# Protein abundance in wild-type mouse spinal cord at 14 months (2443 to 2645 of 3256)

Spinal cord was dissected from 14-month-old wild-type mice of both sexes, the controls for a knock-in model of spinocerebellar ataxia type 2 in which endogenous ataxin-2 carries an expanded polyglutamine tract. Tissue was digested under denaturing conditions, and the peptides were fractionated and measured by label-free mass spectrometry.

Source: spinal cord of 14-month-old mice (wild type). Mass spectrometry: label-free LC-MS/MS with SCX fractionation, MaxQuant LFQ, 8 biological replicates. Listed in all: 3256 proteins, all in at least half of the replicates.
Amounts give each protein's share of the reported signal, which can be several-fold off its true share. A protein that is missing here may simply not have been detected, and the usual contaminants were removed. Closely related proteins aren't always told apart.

| rank | gene name | share (ppm) | seen in |
| --- | --- | --- | --- |
| 2443 | Ptk2 | 27 | 5/8 |
| 2444 | Mesd | 27 | 7/8 |
| 2445 | Exoc8 | 27 | 8/8 |
| 2446 | Mvb12b | 27 | 8/8 |
| 2447 | Smarcc2 | 27 | 8/8 |
| 2448 | Mrpl23 | 27 | 7/8 |
| 2449 | Nat8l | 27 | 5/8 |
| 2450 | Selenom | 27 | 5/8 |
| 2451 | Bcas3 | 27 | 8/8 |
| 2452 | Vps36 | 27 | 8/8 |
| 2453 | Agpat3 | 27 | 5/8 |
| 2454 | Cpox | 27 | 6/8 |
| 2455 | Ankrd34b | 27 | 8/8 |
| 2456 | Tars3 | 27 | 7/8 |
| 2457 | Myo1e | 27 | 8/8 |
| 2458 | Prmt1 | 27 | 5/8 |
| 2459 | Btbd8 | 26 | 8/8 |
| 2460 | Sema7a | 26 | 8/8 |
| 2461 | Timm8b | 26 | 7/8 |
| 2462 | Gatm | 26 | 8/8 |
| 2463 | Abca5 | 26 | 8/8 |
| 2464 | Thtpa | 26 | 8/8 |
| 2465 | Snrk | 26 | 4/8 |
| 2466 | Stat1 | 26 | 8/8 |
| 2467 | Gfer | 26 | 8/8 |
| 2468 | Camk1 | 26 | 8/8 |
| 2469 | Ppp1r9a | 26 | 8/8 |
| 2470 | Coro2a | 26 | 8/8 |
| 2471 | Agrn | 26 | 7/8 |
| 2472 | Slc7a14 | 26 | 8/8 |
| 2473 | Pde4b | 26 | 8/8 |
| 2474 | Col1a2 | 26 | 5/8 |
| 2475 | Cyria | 26 | 5/8 |
| 2476 | Vps51 | 26 | 7/8 |
| 2477 | Ube4b | 26 | 5/8 |
| 2478 | Scn2a | 26 | 8/8 |
| 2479 | Ctps1 | 26 | 6/8 |
| 2480 | Manf | 26 | 7/8 |
| 2481 | Gorasp2 | 26 | 5/8 |
| 2482 | Agpat1 | 26 | 8/8 |
| 2483 | Tbce | 26 | 6/8 |
| 2484 | Akap5 | 26 | 8/8 |
| 2485 | Hscb | 26 | 5/8 |
| 2486 | Agfg2 | 26 | 8/8 |
| 2487 | Hnmt | 26 | 5/8 |
| 2488 | Dnajb6 | 26 | 5/8 |
| 2489 | Acsf3 | 26 | 5/8 |
| 2490 | Ap3m1 | 26 | 8/8 |
| 2491 | Vps33a | 26 | 7/8 |
| 2492 | Chp1 | 26 | 8/8 |
| 2493 | Kyat1 | 26 | 8/8 |
| 2494 | Ncoa7 | 25 | 8/8 |
| 2495 | Lnpep | 25 | 8/8 |
| 2496 | Zwint | 25 | 7/8 |
| 2497 | Mycbp | 25 | 7/8 |
| 2498 | Cc2d1b | 25 | 7/8 |
| 2499 | Chmp3 | 25 | 6/8 |
| 2500 | Nipsnap3b | 25 | 6/8 |
| 2501 | Relch | 25 | 8/8 |
| 2502 | Apoc3 | 25 | 7/8 |
| 2503 | Kif3a | 25 | 8/8 |
| 2504 | Mal2 | 25 | 7/8 |
| 2505 | Rpl18a | 25 | 5/8 |
| 2506 | Clmn | 25 | 8/8 |
| 2507 | Srp72 | 25 | 8/8 |
| 2508 | Naga | 25 | 7/8 |
| 2509 | Ckap4 | 25 | 8/8 |
| 2510 | Gucy1b1 | 25 | 8/8 |
| 2511 | G3bp1 | 25 | 8/8 |
| 2512 | Homer1 | 25 | 8/8 |
| 2513 | Abcb8 | 25 | 8/8 |
| 2514 | Ptges2 | 25 | 8/8 |
| 2515 | Snw1 | 25 | 8/8 |
| 2516 | Mat2b | 25 | 8/8 |
| 2517 | Hddc3 | 25 | 8/8 |
| 2518 | Dguok | 25 | 6/8 |
| 2519 | Dcaf7 | 25 | 6/8 |
| 2520 | Ift22 | 25 | 8/8 |
| 2521 | Arhgap23 | 25 | 7/8 |
| 2522 | Galm | 25 | 7/8 |
| 2523 | L2hgdh | 24 | 5/8 |
| 2524 | Pcdh1 | 24 | 5/8 |
| 2525 | Abcb1a | 24 | 8/8 |
| 2526 | Cad | 24 | 8/8 |
| 2527 | Fam131b | 24 | 8/8 |
| 2528 | Eefsec | 24 | 6/8 |
| 2529 | Rims1 | 24 | 8/8 |
| 2530 | Trappc9 | 24 | 8/8 |
| 2531 | Cpeb3 | 24 | 6/8 |
| 2532 | Clec16a | 24 | 5/8 |
| 2533 | Pde6d | 24 | 8/8 |
| 2534 | Akap7 | 24 | 7/8 |
| 2535 | Ppp1r1a | 24 | 4/8 |
| 2536 | Ubl3 | 24 | 5/8 |
| 2537 | Btf3 | 24 | 6/8 |
| 2538 | Synm | 24 | 8/8 |
| 2539 | Nptx1 | 24 | 6/8 |
| 2540 | Adcyap1r1 | 24 | 4/8 |
| 2541 | Dctn5 | 24 | 6/8 |
| 2542 | Epm2aip1 | 24 | 5/8 |
| 2543 | Tmcc3 | 24 | 7/8 |
| 2544 | Mmab | 24 | 8/8 |
| 2545 | Inf2 | 24 | 8/8 |
| 2546 | Nisch | 24 | 7/8 |
| 2547 | Nek9 | 24 | 7/8 |
| 2548 | Osbpl6 | 24 | 8/8 |
| 2549 | Taf15 | 23 | 7/8 |
| 2550 | Sec24b | 23 | 8/8 |
| 2551 | Acbd3 | 23 | 8/8 |
| 2552 | Ppp1r21 | 23 | 8/8 |
| 2553 | Dmac2l | 23 | 6/8 |
| 2554 | Ythdf1 | 23 | 8/8 |
| 2555 | Slc25a20 | 23 | 6/8 |
| 2556 | Zbtb8os | 23 | 6/8 |
| 2557 | Clstn1 | 23 | 7/8 |
| 2558 | Sntb1 | 23 | 7/8 |
| 2559 | Ccdc124 | 23 | 8/8 |
| 2560 | Slc30a9 | 23 | 8/8 |
| 2561 | Hdac2 | 23 | 8/8 |
| 2562 | Erc2 | 23 | 8/8 |
| 2563 | Irgm1 | 23 | 4/8 |
| 2564 | Tmem43 | 23 | 7/8 |
| 2565 | Exoc1 | 23 | 6/8 |
| 2566 | Aida | 23 | 8/8 |
| 2567 | Rabgap1 | 23 | 7/8 |
| 2568 | Cul4b | 23 | 8/8 |
| 2569 | Itgb2 | 23 | 7/8 |
| 2570 | Dzank1 | 23 | 6/8 |
| 2571 | Gng7 | 23 | 6/8 |
| 2572 | Wnk2 | 23 | 8/8 |
| 2573 | Mvk | 23 | 8/8 |
| 2574 | Ipo4 | 23 | 4/8 |
| 2575 | Thnsl1 | 23 | 7/8 |
| 2576 | Rps6ka5 | 23 | 8/8 |
| 2577 | Rangap1 | 23 | 5/8 |
| 2578 | Zfr | 23 | 8/8 |
| 2579 | Cbs | 23 | 8/8 |
| 2580 | Sephs1 | 23 | 7/8 |
| 2581 | Ccdc6 | 22 | 8/8 |
| 2582 | Pcbd1 | 22 | 5/8 |
| 2583 | Clptm1 | 22 | 6/8 |
| 2584 | Arhgef11 | 22 | 7/8 |
| 2585 | Fam169a | 22 | 7/8 |
| 2586 | Qars1 | 22 | 8/8 |
| 2587 | Nap1l5 | 22 | 6/8 |
| 2588 | Crtc1 | 22 | 4/8 |
| 2589 | Macroh2a2 | 22 | 7/8 |
| 2590 | Stx6 | 22 | 8/8 |
| 2591 | Cacna2d2 | 22 | 8/8 |
| 2592 | Ptprs | 22 | 8/8 |
| 2593 | Rab12 | 22 | 8/8 |
| 2594 | Pcyox1l | 22 | 7/8 |
| 2595 | M6pr | 22 | 7/8 |
| 2596 | Plpp3 | 22 | 4/8 |
| 2597 | Mrps35 | 22 | 6/8 |
| 2598 | Pgm2 | 22 | 7/8 |
| 2599 | Abca2 | 22 | 7/8 |
| 2600 | Htatsf1 | 22 | 8/8 |
| 2601 | Lin7b | 22 | 8/8 |
| 2602 | Sorbs3 | 22 | 5/8 |
| 2603 | Srsf5 | 22 | 7/8 |
| 2604 | Slc4a10 | 22 | 7/8 |
| 2605 | Chd4 | 22 | 8/8 |
| 2606 | Cbx5 | 22 | 6/8 |
| 2607 | Nes | 22 | 6/8 |
| 2608 | Mtss2 | 22 | 7/8 |
| 2609 | Ecsit | 22 | 6/8 |
| 2610 | Nlgn3 | 22 | 8/8 |
| 2611 | Afg1l | 22 | 5/8 |
| 2612 | Snrpd2 | 22 | 5/8 |
| 2613 | Wipf2 | 22 | 8/8 |
| 2614 | Hmgn5 | 22 | 8/8 |
| 2615 | Psme2 | 22 | 7/8 |
| 2616 | Tbc1d4 | 21 | 7/8 |
| 2617 | Mff | 21 | 5/8 |
| 2618 | Mia3 | 21 | 8/8 |
| 2619 | Sars2 | 21 | 5/8 |
| 2620 | Mavs | 21 | 7/8 |
| 2621 | Cttnbp2 | 21 | 5/8 |
| 2622 | Vps11 | 21 | 8/8 |
| 2623 | Akt1 | 21 | 4/8 |
| 2624 | Gpc1 | 21 | 7/8 |
| 2625 | Fxr1 | 21 | 8/8 |
| 2626 | Pde2a | 21 | 5/8 |
| 2627 | Adgrl3 | 21 | 7/8 |
| 2628 | Wdr44 | 21 | 8/8 |
| 2629 | Raph1 | 21 | 8/8 |
| 2630 | Commd8 | 21 | 5/8 |
| 2631 | Commd10 | 21 | 6/8 |
| 2632 | Tmx1 | 21 | 7/8 |
| 2633 | Alpl | 21 | 8/8 |
| 2634 | Gapvd1 | 21 | 8/8 |
| 2635 | Plcg1 | 21 | 8/8 |
| 2636 | Acin1 | 21 | 8/8 |
| 2637 | Plxnb2 | 21 | 7/8 |
| 2638 | Iba57 | 21 | 6/8 |
| 2639 | Numa1 | 21 | 8/8 |
| 2640 | Tsg101 | 21 | 5/8 |
| 2641 | Sgpl1 | 21 | 6/8 |
| 2642 | Hopx | 21 | 4/8 |
| 2643 | Cdk14 | 21 | 8/8 |
| 2644 | Chm | 21 | 4/8 |
| 2645 | Coro6 | 21 | 5/8 |